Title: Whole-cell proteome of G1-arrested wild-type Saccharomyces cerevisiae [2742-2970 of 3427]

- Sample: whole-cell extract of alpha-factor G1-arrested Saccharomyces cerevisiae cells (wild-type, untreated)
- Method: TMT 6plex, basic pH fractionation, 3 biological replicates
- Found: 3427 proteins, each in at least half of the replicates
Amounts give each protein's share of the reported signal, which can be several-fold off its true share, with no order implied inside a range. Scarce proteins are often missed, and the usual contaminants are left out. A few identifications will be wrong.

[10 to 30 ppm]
Glucan endo-1,3-beta-D-glucosidase 2 (ACF2); Assembly-complementing factor 4 (ACF4); SAGA complex subunit ADA2 (ADA2); Alcohol dehydrogenase 5 (ADH5); Regulatory protein ADR1 (ADR1); Tubulin-specific chaperone B (ALF1); Inner kinetochore subunit AME1 (AME1); Eukaryotic translation initiation factor 5A-2 (ANB1); DASH complex subunit ASK1 (ASK1); Periplasmic acid trehalase ATH1 (ATH1); Iron-sulfur clusters transporter ATM1, mitochondrial (ATM1); Vacuolar amino acid transporter 3 (AVT3); Transcription factor AZF1 (AZF1); Myb-like DNA-binding protein BAS1 (BAS1); Spindle pole component BBP1 (BBP1); Protein transport protein BET1 (BET1); Geranylgeranyl transferase type-2 subunit alpha (BET4); Protein BIM1 (BIM1).
Protein BOP3 (BOP3); U3 small nucleolar RNA-associated protein 16 (BUD21); AP-1-like transcription factor YAP2 (CAD1); Regulatory protein CAT8 (CAT8); Translation initiation factor eIF2 assembly protein (CDC123); Cytidine deaminase (CDD1); Cleavage factor two protein 2 (CFT2); Chitin synthase 2 (CHS2); Calnexin homolog (CNE1); Protein COS5 (COS5); Cytochrome c oxidase assembly protein COX14 (COX14); Peptidyl-prolyl cis-trans isomerase CYP8 (CPR8); Mediator of RNA polymerase II transcription subunit 9 (CSE2); Cytokinesis protein 3 (CYK3); Cytochrome c1, heme protein, mitochondrial (CYT1); DASH complex subunit DAM1 (DAM1); Oligo(A)/oligo(T)-binding protein (DAT1); Probable ATP-dependent RNA helicase DHR2 (DHR2).
Phospholipid-transporting ATPase DNF1 (DNF1); Ubiquitin carboxyl-terminal hydrolase 4 (DOA4); 2-(3-amino-3-carboxypropyl)histidine synthase subunit 1 (DPH1); CWF19-like protein DRN1 (DRN1); Inactive metallocarboxypeptidase ECM14 (ECM14); Ethanolamine kinase (EKI1); Fatty acid elongase 1 (ELO1); Efficient mitochondria targeting-associated protein 19 (EMA19); Epsin-4 (ENT4); Ergosterol biosynthesis protein 29 (ERG29); ER-derived vesicles protein ERV41 (ERV41); Protein FAF1 (FAF1); Fructose-2,6-bisphosphatase (FBP26); rRNA-processing protein FCF2 (FCF2); Protein FMP25, mitochondrial (FMP25); Family of serine hydrolases 3 (FSH3); Mediator of RNA polymerase II transcription subunit 15 (GAL11); High-affinity glutamine permease (GNP1).
GPN-loop GTPase 2 (GPN2); G protein-coupled receptor GPR1 (GPR1); Glutathione peroxidase-like peroxiredoxin 2 (GPX2); Glutaredoxin-8 (GRX8); Transcriptional activator HAP5 (HAP5); DNA polymerase alpha-associated DNA helicase A (HCS1); HDA1 complex subunit 2 (HDA2); 3-hydroxy-3-methylglutaryl-coenzyme A reductase 2 (HMG2); Histone deacetylase HOS3 (HOS3); Protein HOS4 (HOS4); IME2-dependent-signaling protein (IDS2); Protein IFH1 (IFH1); Large ribosomal subunit protein bL19m (IMG1); Phosphatidylinositol 4,5-bisphosphate 5-phosphatase INP54 (INP54); Proteasome chaperone 3 (IRC25); Iron-sulfur assembly protein 1 (ISA1); Iron sulfur cluster assembly protein 2, mitochondrial (ISU2); RNA polymerase II nuclear localization protein IWR1 (IWR1).
J protein JJJ1 (JJJ1); Low affinity K(+) transporter 1 (KCH1); Serine/threonine protein kinase KIN1 (KIN1); Lipid droplet hydrolase 1 (LDH1); Lipoyl synthase, mitochondrial (LIP5); LSM complex subunit LSM4 (LSM4); Lysine biosynthesis regulatory protein LYS14 (LYS14); Homocitrate synthase, cytosolic isozyme (LYS20); Transcription factor MBP1 (MBP1); ABC1 family protein MCP2 (MCP2); Methylthioribulose-1-phosphate dehydratase (MDE1); ATP-dependent permease MDL1, mitochondrial (MDL1); Mitochondrial distribution and morphology protein 10 (MDM10); DNA polymerase gamma (MIP1); Mitochondrial metal transporter 1 (MMT1); Manganese resistance protein MNR2 (MNR2); Nuclear import protein MOG1 (MOG1); ATP-dependent DNA helicase MPH1 (MPH1).
Spindle pole body assembly component MPS3 (MPS3); Large ribosomal subunit protein bL28m (MRPL24); Large ribosomal subunit protein uL5m (MRPL7); Small ribosomal subunit protein bS16m (MRPS16); Small ribosomal subunit protein uS9m (MRPS9); DNA mismatch repair protein MSH2 (MSH2); DNA mismatch repair protein MSH6 (MSH6); Branchpoint-bridging protein (MSL5); Phosphatidylinositol 4-phosphate 5-kinase MSS4 (MSS4); Tryptophan--tRNA ligase, mitochondrial (MSW1); Exosome complex component MTR3 (MTR3); Negative growth regulatory protein NGR1 (NGR1); Kinetochore protein NUF2 (NUF2); Nucleoporin NUP192 (NUP192); Origin recognition complex subunit 3 (ORC3); PHO85 cyclin-8 (PCL8); Peflin (PEF1); Glutamyl-tRNA(Gln) amidotransferase subunit B, mitochondrial (PET112).
Peroxisomal membrane protein PEX30 (PEX30); Peroxisomal ATPase PEX6 (PEX6); Regulatory protein PHO2 (PHO2); DNA mismatch repair protein PMS1 (PMS1); tRNA wybutosine-synthesizing protein 4 (PPM2); Proteasome subunit beta type-7 (PRE4); DNA primase small subunit (PRI1); Pre-mRNA-splicing factor PRP11 (PRP11); Pre-mRNA-splicing factor 8 (PRP8); Paxillin-like protein 1 (PXL1); Serine/threonine-protein kinase RAD53 (RAD53); Protein farnesyltransferase subunit beta (RAM1); Bud site selection protein RAX1 (RAX1); Transcriptional regulatory protein RCO1 (RCO1); Protein RCR1 (RCR1); Coatomer subunit zeta (RET3); Replication factor A protein 3 (RFA3); Telomere length regulator protein RIF1 (RIF1).
Serine/threonine-protein kinase RIM15 (RIM15); Ribonuclease H (RNH1); DNA-directed RNA polymerase III subunit RPC10 (RPC11); DNA-directed RNA polymerase III subunit RPC8 (RPC25); DNA damage-responsive transcriptional repressor RPH1 (RPH1); DNA-directed RNA polymerase, mitochondrial (RPO41); rRNA biogenesis protein RRP36 (RRP36); Regulator of rDNA transcription protein 14 (RRT14); Diphthine methyltransferase (RRT2); Ribosome assembly 1 protein (RSA1); Protein phosphatase type 2A regulatory subunit RTS3 (RTS3); Nuclear mRNA export protein SAC3 (SAC3); Succinate dehydrogenase assembly factor 2, mitochondrial (SDH5); Succinate dehydrogenase assembly factor 1, mitochondrial (SDH6); Succinate dehydrogenase assembly factor 3, mitochondrial (SDH7); Protein transport protein SEC39 (SEC39); Histone-lysine N-methyltransferase SET5 (SET5); Protein SFK1 (SFK1).
Transcription factor SFP1 (SFP1); Suppressor of glycerol defect protein 1 (SGD1); Regulatory protein SIR3 (SIR3); E3 SUMO-protein ligase SIZ1 (SIZ1); Transcription regulatory protein SNF6 (SNF6); Protein SOK1 (SOK1); Signal peptidase complex subunit 1 (SPC1); Spindle pole body component SPC98 (SPC98); Spermine synthase SPE4 (SPE4); Stationary phase protein 4 (SPG4); Phospholipase D1 (SPO14); SAGA complex subunit SPT20 (SPT20); Mediator of RNA polymerase II transcription subunit 22 (SRB6); Mediator of RNA polymerase II transcription subunit 21 (SRB7); Ribosome biogenesis protein SSF1 (SSF1); MAP kinase kinase kinase SSK2 (SSK2); Serine/threonine-protein kinase STE11 (STE11); Suppressor protein STP22 of temperature-sensitive alpha-factor receptor and arginine permease (STP22).
Sphingolipid C4-hydroxylase SUR2 (SUR2); COMPASS component SWD1 (SWD1); SWI/SNF chromatin-remodeling complex subunit SWI1 (SWI1); Anaphase-promoting complex subunit SWM1 (SWM1); Protein SYG1 (SYG1); Syntaxin-8 (SYN8); Alpha N-terminal protein methyltransferase 1 (TAE1); TPR repeat-containing protein associated with Hsp90 (TAH1); Valine/tyrosine/tryptophan amino-acid permease 1 (TAT1); Transcription factor tau 95 kDa subunit (TFC1); Mitochondrial import inner membrane translocase subunit TIM22 (TIM22); Protein transport protein TIP20 (TIP20); Transmembrane 9 superfamily member 3 (TMN3); Topoisomerase 1-associated factor 2 (TOF2); tRNA 2'-phosphotransferase (TPT1); Thioredoxin reductase 2, mitochondrial (TRR2); Ribonuclease Z (TRZ1); Tubulin gamma chain (TUB4).
Transposon Ty1-H Gag-Pol polyprotein (TY1B-H); Transposon Ty1-PR3 Gag-Pol polyprotein (TY1B-PR3); SUMO-conjugating enzyme UBC9 (UBC9); UBX domain-containing protein 2 (UBX2); ULP1-interacting protein 4 (UIP4); ATP-dependent helicase ULS1 (ULS1); Uracil-DNA glycosylase (UNG1); Nucleolar pre-ribosomal-associated protein 1 (URB1); Ubiquitin-related modifier 1 (URM1); Transcription factor VHR1 (VHR1); Protein VHS2 (VHS2); tRNA endonuclease VMS1 (VMS1); Vacuolar protein sorting-associated protein 52 (VPS52); Vacuolar basic amino acid transporter VSB1 (VSB1); VPS10 homolog 1 (VTH1); G1-specific transcriptional repressor WHI5 (WHI5); Dual specificity protein kinase YAK1 (YAK1); Uncharacterized protein YBR053C (YBR053C).
Uncharacterized protein YBR126W-A (YBR126W-A); Condensin complex subunit 1 (YCS4); Uncharacterized protein YDL157C, mitochondrial (YDL157C); Uncharacterized ABC transporter ATP-binding protein YDR061W (YDR061W); Endoplasmic reticulum transmembrane protein 1 (YET1); Endoplasmic reticulum transmembrane protein 3 (YET3); ATP-dependent kinase YFH7 (YFH7); Uncharacterized protein YGR117C (YGR117C); Uncharacterized protein YIL002W-A (YIL002W-A); Uncharacterized protein YJL016W (YJL016W); Uncharacterized protein YJL133C-A (YJL133C-A); Uncharacterized protein YJR056C (YJR056C); Uncharacterized protein YKL063C (YKL063C); Uncharacterized protein YKL065W-A (YKL065W-A); Obg-like ATPase homolog (YLF2); Carrier protein YMC2, mitochondrial (YMC2); Phosphoinositide 3-phosphatase (YMR1); Uncharacterized protein YMR295C (YMR295C).
Putative methyltransferase YMR310C (YMR310C); Uncharacterized globin-like protein YNL234W (YNL234W); Uncharacterized protein YNR040W (YNR040W); Uncharacterized protein YOR238W (YOR238W); Uncharacterized protein YOR289W (YOR289W); Serine/threonine-protein kinase YPK2/YKR2 (YPK2); Putative serine/threonine-protein kinase YPL150W (YPL150W); Uncharacterized TLC domain-containing protein YPR114W (YPR114W); GTP-binding protein YPT31/YPT8 (YPT31); GTP-binding protein YPT6 (YPT6); Protein YSC84 (YSC84); Endoribonuclease YSH1 (YSH1); Subtilisin-like protease 3 (YSP3).